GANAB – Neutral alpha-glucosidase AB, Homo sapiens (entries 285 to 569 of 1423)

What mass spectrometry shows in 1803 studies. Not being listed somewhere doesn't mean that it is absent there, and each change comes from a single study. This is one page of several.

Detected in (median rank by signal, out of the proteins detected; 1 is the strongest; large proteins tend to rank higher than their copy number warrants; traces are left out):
  SW480 and SW620 cells; rank 120 of 3700 (1 study)
  PEO1 cells; rank 160 of 6300 (1 study)
  RC-K8 cells; rank 180 of 7800 (1 study)
  meibomian gland carcinoma cells; rank 120 of 3800 (1 study)
  liver endothelial cells; rank 190 of 8400 (1 study)
  Caco-2 cells; rank 140 of 4500 (7 studies, 56 to 240)
  CuFi-5 cells; rank 120 of 3700 (1 study)
  NCI-H838 cells; rank 110 of 3100 (1 study)
  HK-2 cells (Homo sapiens with Severe acute respiratory syndrome coronavirus 2); rank 130 of 4300 (1 study)
  Capan-2 cells; rank 100 of 2400 (3 studies, 89 to 110)
  neuroepithelial stem cells; rank 120 of 3200 (1 study)
  HFFF-TERT fibroblasts (Homo sapiens with Human betaherpesvirus 5); rank 170 of 7000 (2 studies, 120 to 220)
  U2OS cells; rank 140 of 4800 (20 studies, middle half 120 to 190)
  midbrain organoids; rank 140 of 4400 (2 studies, 83 to 190)
  LS1034 cells; rank 180 of 7900 (1 study)
  SCC61 cells; rank 120 of 3300 (1 study)
  metastatic pancreatic ductal adenocarcinoma tumor; rank 170 of 7000 (1 study)
  colon mucosa; rank 130 of 3700 (4 studies, 110 to 150)
  oral squamous cell carcinoma; rank 140 of 4600 (1 study)
  HFFF-TERT fibroblasts (Homo sapiens with Vaccinia virus); rank 170 of 6900 (2 studies, 170 to 180)
  H1792 cells; rank 110 of 2900 (1 study)
  proximal tubular epithelial cells; rank 170 of 6400 (1 study)
  kidney tubular epithelial cells; rank 200 of 9200 (1 study)
  aortic endothelial cells; rank 160 of 6100 (2 studies, 95 to 230)
  lymphoblastoid cells; rank 130 of 3600 (2 studies, 93 to 160)
  HUVEC; rank 160 of 6000 (7 studies, 36 to 270)
  skin tumor; rank 120 of 3500 (2 studies, 46 to 200)
  K029A cells; rank 170 of 6600 (1 study)
  BJ fibroblasts; rank 100 of 2500 (1 study)
  SK-HEP-1 cells; rank 130 of 3600 (1 study)
  meningioma; rank 69 of 1100 (3 studies, 56 to 69)
  OKF6/TERT1 cells; rank 140 of 4100 (1 study)
  tumor; rank 170 of 6200 (1 study)
  H4 neuroglioma cells; rank 120 of 3500 (1 study)
  blood outgrowth endothelial cells; rank 190 of 8300 (1 study)
  induced pluripotent stem cells; rank 180 of 7000 (20 studies, middle half 75 to 290)
  liver spheroids; rank 130 of 3700 (2 studies, 100 to 160)
  pericytes (Homo sapiens with Human immunodeficiency virus 1 with Severe acute respiratory syndrome coronavirus 2); rank 170 of 6500 (1 study)
  cardiac endothelial cells; rank 200 of 8400 (1 study)
  MKN45 cells; rank 110 of 2400 (1 study)
  ABC-1 cells; rank 120 of 3300 (1 study)
  trophectoderm stem cells; rank 120 of 3000 (1 study)
  AsPC-1 cells; rank 140 of 4000 (3 studies, 98 to 260)
  EBC-1 cells; rank 150 of 5000 (2 studies, 110 to 200)
  C3A cells; rank 130 of 3400 (1 study)
  SK-MEL-239 cells; rank 150 of 4700 (1 study)
  rectal cancer; rank 140 of 4000 (1 study)
  cytotrophoblast progenitor cells; rank 120 of 2900 (1 study)
  monocyte-derived macrophages; rank 140 of 3900 (10 studies, middle half 110 to 260)
  WI-38 cells; rank 110 of 2500 (1 study)
  H441 cells; rank 190 of 7600 (3 studies, 87 to 220)
  HCC827 cells; rank 150 of 4500 (2 studies, 27 to 260)
  RD cells (Homo sapiens with Enterovirus A71); rank 110 of 2600 (1 study)
  pancreatic islets; rank 150 of 4700 (3 studies, 130 to 190)
  PEER cells; rank 130 of 3400 (1 study)
  low-grade serous ovarian cancer cells; rank 130 of 3400 (1 study)
  OE33 cells; rank 150 of 4600 (2 studies, 46 to 250)
  LGG275 astrocytoma cells; rank 160 of 5300 (1 study)
  pancreatic tumor; rank 160 of 5100 (4 studies, 130 to 230)
  KURAMOCHI cells; rank 160 of 5100 (1 study)
  memory T cells; rank 160 of 5500 (1 study)
  pancreatic tumor epithelium; rank 120 of 3200 (1 study)
  colorectal tumor; rank 140 of 4000 (5 studies, 90 to 280)
  HEK293T cells (Homo sapiens with Severe acute respiratory syndrome coronavirus 2); rank 160 of 5200 (1 study)
  SH-SY5Y cells; rank 190 of 7100 (16 studies, middle half 120 to 230)
  adipocytes; rank 140 of 3700 (2 studies, 69 to 200)
  MDA-MB-231 cells; rank 140 of 4100 (40 studies, middle half 93 to 220)
  MelJuSo cells; rank 160 of 5000 (2 studies, 59 to 260)
  endometrium; rank 140 of 4000 (1 study)
  OCI-AML5 cells; rank 170 of 5900 (1 study)
  RPTEC/TERT1 cells; rank 130 of 3300 (2 studies, 99 to 160)
  PL-21 cells; rank 170 of 5700 (1 study)
  limbal epithelial stem cells; rank 140 of 4100 (1 study)
  AML cells; rank 170 of 5800 (4 studies, 70 to 480)
  kidney endothelial cells; rank 210 of 8500 (1 study)
  ARPE-19 cells; rank 180 of 6600 (2 studies, 140 to 230)
  exocrine pancreas; rank 170 of 5800 (2 studies)
  ovarian carcinoma; rank 150 of 4400 (1 study)
  regulatory T cells; rank 130 of 3100 (1 study)
  DU145 cells; rank 180 of 6200 (2 studies, 94 to 260)
  synovial membrane; rank 190 of 7000 (1 study)
  breast tumor; rank 130 of 3200 (9 studies, middle half 63 to 150)
  Flp-In T-REx 293 cells; rank 210 of 8300 (1 study)
  prostate tumor xenograft; rank 88 of 1500 (1 study)
  lung endothelial cells; rank 210 of 8500 (1 study)
  mitral valve; rank 120 of 3000 (1 study)
  CD4+ CAR-T cells; rank 160 of 5100 (1 study)
  SD-1 cells; rank 170 of 5700 (1 study)
  iPSC-derived retinal pigment epithelium; rank 200 of 7600 (1 study)
  RPE1 cells; rank 130 of 3000 (6 studies, 53 to 160)
  brain organoids (Homo sapiens with Oropouche virus); rank 170 of 5200 (1 study)
  A549-ACE2 cells; rank 170 of 5700 (3 studies, 160 to 320)
  iPSC-derived neuronal cells; rank 200 of 7600 (1 study)
  neural progenitor cells; rank 180 of 5700 (5 studies, 91 to 310)
  IGROV1 cells; rank 170 of 5200 (1 study)
  SIG-M5 cells; rank 180 of 5800 (1 study)
  Calu-3 cells (Homo sapiens with Severe acute respiratory syndrome coronavirus 2); rank 200 of 7400 (4 studies, 94 to 210)
  SW1990 cells; rank 200 of 7000 (1 study)
  skeletal muscle organoids; rank 71 of 920 (1 study)
  mammary xenograft tumor (Homo sapiens with Mus musculus); rank 210 of 8100 (1 study)
  OVCAR-3 cells; rank 200 of 7300 (3 studies, 130 to 310)
  SK-N-BE(2) cells; rank 190 of 6600 (2 studies, 96 to 290)
  HPAF-II cells; rank 120 of 2700 (3 studies, 81 to 140)
  iPSC-derived cortical neurons; rank 180 of 5500 (2 studies, 150 to 200)
  liver; rank 160 of 4700 (21 studies, middle half 140 to 260)
  NCI-H23 cells; rank 180 of 5400 (2 studies, 92 to 260)
  NCM460 cells; rank 88 of 1300 (1 study)
  LOUCY cells; rank 140 of 3600 (1 study)
  HEK293 cells; rank 180 of 5300 (54 studies, middle half 140 to 240)
  A1847 cells; rank 160 of 4400 (1 study)
  brain endothelial cells; rank 220 of 8500 (1 study)
  embryonic stem cells; rank 200 of 7100 (6 studies, 37 to 510)
  PC-3 and PC-3M cells; rank 120 of 2600 (1 study)
  naive T cells; rank 180 of 5400 (1 study)
  keratinocytes; rank 160 of 4100 (6 studies, 130 to 280)
  platelets; rank 140 of 3100 (7 studies, 96 to 340)
  SUIT-2.028 cells; rank 100 of 1700 (1 study)
  cortical neurons; rank 110 of 2200 (1 study)
  colon goblet cells; rank 200 of 6800 (1 study)
  naive pluripotent stem cells; rank 160 of 4300 (1 study)
  ALL-SIL cells; rank 140 of 3300 (1 study)
  HSB-2 cells; rank 140 of 3300 (1 study)
  QH cells; rank 150 of 3500 (1 study)
  GP2d cells; rank 200 of 6200 (1 study)
  HBEC3-KT cells; rank 170 of 4600 (1 study)
  bone marrow mesenchymal progenitor cells; rank 150 of 3500 (1 study)
  coronary artery endothelial cells; rank 160 of 3900 (4 studies, 51 to 420)
  cortical plate; rank 130 of 2600 (1 study)
  CaOV3 cells; rank 180 of 5000 (1 study)
  HFFF-TERT fibroblasts (Homo sapiens with human cytomegalovirus); rank 190 of 5800 (1 study)
  temporal artery; rank 160 of 4200 (1 study)
  iPSC-derived neurons; rank 210 of 6800 (6 studies, 52 to 660)
  pericytes (Homo sapiens with Severe acute respiratory syndrome coronavirus 2); rank 210 of 6500 (1 study)
  jejunal mucosa; rank 200 of 6400 (1 study)
  adrenal gland; rank 200 of 6300 (3 studies, 110 to 290)
  JSQ-3 cells; rank 150 of 3300 (1 study)
  UT-7 cells; rank 200 of 5900 (1 study)
  MRC-5 cells (Homo sapiens with Simian adenovirus Y25 with Severe acute respiratory syndrome coronavirus 2); rank 200 of 5900 (1 study)
  thymus; rank 140 of 3100 (1 study)
  H292 cells; rank 100 of 1700 (1 study)
  SW620 cells; rank 180 of 5000 (6 studies, 71 to 290)
  HCC1937 cells; rank 160 of 4100 (1 study)
  iPSC-derived astrocytes (Homo sapiens with JC polyomavirus); rank 220 of 7600 (1 study)
  SGBS preadipocytes; rank 130 of 2600 (1 study)
  Huh7 cells (Homo sapiens with Zika virus); rank 110 of 1800 (1 study)
  HPB-ALL cells; rank 150 of 3200 (1 study)
  HCT116 cells; rank 190 of 5100 (34 studies, middle half 130 to 240)
  fibroblasts (Homo sapiens with Murine respirovirus); rank 220 of 7300 (1 study)
  HCC38 cells; rank 81 of 960 (1 study)
  293T cells (Homo sapiens with Severe acute respiratory syndrome coronavirus 2); rank 230 of 7600 (1 study)
  CD3+ T cells; rank 150 of 3100 (1 study)
  tumor-associated macrophages; rank 180 of 4700 (2 studies, 130 to 230)
  cancer cell lines; rank 220 of 6900 (2 studies, 200 to 240)
  KM12C cells; rank 220 of 6800 (1 study)
  H9 embryonic stem cells; rank 180 of 4600 (1 study)
  adipose tissue mast cells; rank 140 of 3000 (1 study)
  placenta; rank 110 of 1600 (3 studies, 38 to 160)
  diffuse intrinsic pontine glioma cells; rank 140 of 2600 (1 study)
  induced neurons; rank 200 of 5900 (5 studies, 120 to 220)
  iPSC-derived cardiomyocytes; rank 180 of 4600 (8 studies, middle half 140 to 320)
  LNCaP-abl cells; rank 120 of 1900 (1 study)
  epithelial cells; rank 140 of 2900 (1 study)
  fibroblasts (Homo sapiens with human cytomegalovirus); rank 220 of 6600 (1 study)
  synovial fibroblasts; rank 130 of 2200 (3 studies, 100 to 930)
  skin-derived mast cells; rank 170 of 4100 (1 study)
  MOLT-16 cells; rank 160 of 3400 (1 study)
  Ishikawa cells; rank 200 of 5400 (2 studies, 140 to 260)
  DLD-1 cells; rank 170 of 3800 (9 studies, middle half 100 to 170)
  Huh1 cells; rank 210 of 5900 (2 studies, 96 to 320)
  A2780 cells; rank 210 of 6100 (4 studies, 130 to 280)
  ovarian clear cell carcinoma cells; rank 210 of 6100 (1 study)
  dermal fibroblasts; rank 200 of 5300 (10 studies, middle half 84 to 250)
  conventional CD4+ T cells; rank 150 of 3000 (1 study)
  glioblastoma; rank 160 of 3400 (8 studies, middle half 120 to 300)
  monocyte-derived dendritic cells; rank 130 of 2100 (1 study)
  paraganglioma; rank 160 of 3500 (1 study)
  adipose-derived stem cells; rank 150 of 3100 (1 study)
  LM3 cells; rank 200 of 5300 (1 study)
  CCRF-CEM cells; rank 170 of 3600 (1 study)
  KGN cells; rank 180 of 4100 (3 studies, 80 to 240)
  P12-ICHIKAWA cells; rank 160 of 3300 (1 study)
  CD4+CCR6+ T cells; rank 200 of 5000 (1 study)
  NT2 cells; rank 220 of 6100 (2 studies, 110 to 330)
  THP-1 macrophages (Homo sapiens with Vaccinia virus); rank 240 of 7200 (1 study)
  HAP1 cells; rank 230 of 7000 (12 studies, middle half 130 to 310)
  HepG2 cells; rank 220 of 6000 (20 studies, middle half 120 to 330)
  NIH:OVCAR-3 cells; rank 200 of 4900 (1 study)
  prostate cancer cells; rank 190 of 4500 (4 studies, 76 to 440)
  DAOY cells; rank 220 of 5900 (2 studies, 200 to 230)
  HEK293T cells; rank 200 of 5100 (48 studies, middle half 89 to 320)
  U937 cells; rank 210 of 5400 (6 studies, 180 to 1900)
  bone marrow; rank 180 of 3800 (2 studies, 44 to 310)
  HFE145 cells; rank 140 of 2400 (1 study)
  skin mast cells; rank 150 of 2900 (1 study)
  NALM-6 cells; rank 260 of 8100 (1 study)
  HFE cells; rank 120 of 1700 (1 study)
  MKN cells; rank 130 of 2200 (1 study)
  cartilage chondrocytes; rank 160 of 3100 (1 study)
  A549-hACE2 cells; rank 230 of 6700 (1 study)
  SUM159PT cells; rank 210 of 5600 (6 studies, 97 to 370)
  NCI-H1975 cells; rank 210 of 5500 (2 studies, 110 to 310)
  nasal epithelium ALI culture (Homo sapiens with Severe acute respiratory syndrome coronavirus 2); rank 190 of 4300 (1 study)
  kidney tubules; rank 200 of 5000 (1 study)
  MCF7 cells; rank 180 of 4100 (38 studies, middle half 94 to 240)
  CD4+ T cells; rank 150 of 2700 (5 studies, 110 to 610)
  dermal microvascular endothelial cells; rank 240 of 6700 (2 studies, 170 to 300)
  skull; rank 190 of 4200 (2 studies, 140 to 230)
  hTERT RPE-1 cells; rank 240 of 7100 (3 studies, 220 to 360)
  PSN1 cells; rank 270 of 8900 (1 study)
  SNU-387 cells; rank 230 of 6300 (2 studies, 110 to 350)
  placental villi (Homo sapiens with Zika virus); rank 160 of 3200 (1 study)
  umbilical vein endothelial cells; rank 190 of 4100 (6 studies, 67 to 330)
  KM12SM cells; rank 240 of 6700 (1 study)
  LNCaP cells; rank 230 of 6000 (7 studies, 54 to 500)
  RCC4 cells; rank 230 of 6300 (1 study)
  CD8+ T cell clones; rank 160 of 2800 (1 study)
  KMS-34 cells; rank 200 of 4700 (1 study)
  A-498 cells; rank 220 of 5300 (2 studies, 140 to 290)
  A549-hACE2 cells (Homo sapiens with Severe acute respiratory syndrome coronavirus 2); rank 240 of 6700 (1 study)
  colon; rank 180 of 3500 (10 studies, middle half 110 to 210)
  urinary bladder; rank 160 of 3100 (2 studies, 57 to 270)
  kidney organoids; rank 180 of 3800 (2 studies, 150 to 220)
  macrophages; rank 180 of 3600 (2 studies, 170 to 190)
  SW480 cells; rank 240 of 6500 (9 studies, middle half 110 to 370)
  OVCAR-8 cells; rank 230 of 6000 (3 studies, 190 to 270)
  placental villi; rank 170 of 3200 (1 study)
  mammary epithelial and breast cancer cell lines; rank 200 of 4300 (1 study)
  A549 cells; rank 240 of 6200 (32 studies, middle half 160 to 300)
  HEL92.1.7 cells; rank 230 of 5800 (1 study)
  Hs 766T cells; rank 150 of 2400 (2 studies, 110 to 180)
  nasal epithelium ALI culture; rank 200 of 4300 (1 study)
  BT-20 cells; rank 230 of 6000 (2 studies, 200 to 260)
  A549-ACE2 cells (Homo sapiens with Severe acute respiratory syndrome coronavirus 2); rank 230 of 5700 (3 studies, 160 to 280)
  CFPAC-1 cells; rank 140 of 2200 (2 studies, 110 to 170)
  jejunal enterocytes; rank 240 of 6200 (1 study)
  ECRF24 cells; rank 180 of 3300 (1 study)
  visceral adipose tissue; rank 140 of 2300 (3 studies, 120 to 190)
  breast lobules; rank 92 of 900 (1 study)
  T-ALL cells; rank 210 of 4800 (2 studies, 150 to 270)
  blood platelets; rank 140 of 1900 (3 studies, 130 to 320)
  melanoma tumor; rank 160 of 2700 (1 study)
  MIA PaCa-2 cells; rank 220 of 5100 (13 studies, middle half 150 to 500)
  trophoblast stem cells; rank 220 of 5200 (2 studies, 150 to 300)
  umbilical cord blood; rank 140 of 2200 (1 study)
  PL45 cells; rank 160 of 2500 (1 study)
  MEG-01 cells; rank 270 of 7300 (2 studies, 220 to 310)
  pleura; rank 230 of 5500 (1 study)
  colorectal adenoma; rank 230 of 5200 (2 studies, 200 to 250)
  H1688 cells; rank 150 of 2200 (1 study)
  786-O cells; rank 140 of 1900 (2 studies)
  H1975 cells; rank 170 of 3000 (1 study)
  subcutaneous adipose tissue; rank 180 of 3100 (4 studies, 69 to 510)
  olfactory neuroepithelial cells; rank 170 of 2900 (1 study)
  MDA-MB-231-LM2 cells; rank 240 of 5600 (1 study)
  pancreatic ductal adenocarcinoma xenograft (Homo sapiens with Mus musculus); rank 170 of 2800 (1 study)
  A549 cells (Homo sapiens with Simian adenovirus Y25 with Severe acute respiratory syndrome coronavirus 2); rank 260 of 6400 (1 study)
  hepatocyte spheroids; rank 180 of 3200 (3 studies, 120 to 350)
  LS174T cells; rank 220 of 4700 (2 studies, 210 to 240)
  MOLM-13 cells; rank 220 of 4800 (4 studies, 85 to 360)
  UMRC-2 cells; rank 160 of 2400 (1 study)
  cerebral thrombus; rank 75 of 530 (1 study)
  A549 cells (Homo sapiens with Severe acute respiratory syndrome coronavirus 2); rank 210 of 4100 (4 studies, 130 to 330)
  Panc 10.05 cells; rank 240 of 5500 (1 study)
  leukemic stem/progenitor cells; rank 290 of 7800 (1 study)
  NUGC cells; rank 160 of 2200 (1 study)
  embryoid bodies; rank 280 of 7200 (1 study)
  kidney tubulointerstitium; rank 270 of 6800 (1 study)
  mature monocyte-derived dendritic cells (Homo sapiens with human herpesvirus 1); rank 200 of 3800 (1 study)
  JHOC-5 cells; rank 270 of 6900 (2 studies, 210 to 340)
  HD-MB03 cells; rank 220 of 4300 (2 studies, 160 to 270)
  colon organoids; rank 190 of 3300 (3 studies, 39 to 220)
  monocytes; rank 180 of 2900 (4 studies, 51 to 230)
  bone marrow mesenchymal stem cells; rank 210 of 4000 (3 studies, 36 to 540)
  B cells; rank 180 of 2900 (3 studies, 170 to 240)
  lung adenocarcinoma cells; rank 250 of 5600 (3 studies, 120 to 3300)
  colon submucosa/wall; rank 180 of 3000 (1 study)
  Merkel cell carcinoma xenograft tumor (Homo sapiens with Mus musculus); rank 350 of 11000 (1 study)
  HT-29 cells; rank 290 of 7100 (6 studies, 91 to 400)
  LPS141 cells; rank 310 of 8200 (1 study)
  THP-1 macrophages; rank 190 of 3200 (11 studies, middle half 130 to 300)
  ascending colon; rank 160 of 2300 (1 study)
  retina; rank 220 of 4100 (2 studies, 130 to 300)
  U1 cells (Homo sapiens with Human immunodeficiency virus 1); rank 280 of 6400 (1 study)
  hCMEC/D3 cells; rank 250 of 5500 (2 studies, 99 to 410)
  induced regulatory T cells; rank 200 of 3500 (1 study)